Title: Zea mays A0A804PAT4, Malate dehydrogenase

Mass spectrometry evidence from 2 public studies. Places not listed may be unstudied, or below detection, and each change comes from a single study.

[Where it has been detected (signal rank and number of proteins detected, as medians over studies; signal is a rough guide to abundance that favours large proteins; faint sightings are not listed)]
- leaf  no. 150 of 1200 (1 study)

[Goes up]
- PEG osmotic stress vs control in tolerant line, in leaves of popcorn maize seedlings of the osmotic-tolerant inbred line 1824-2: 1.7x (n=3)

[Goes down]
- low nitrogen (10% N) vs high nitrogen (100% N), in roots of popcorn inbred line L80 (low nitrogen use efficiency) at V6 stage: quantified only in L80 high N (n=3)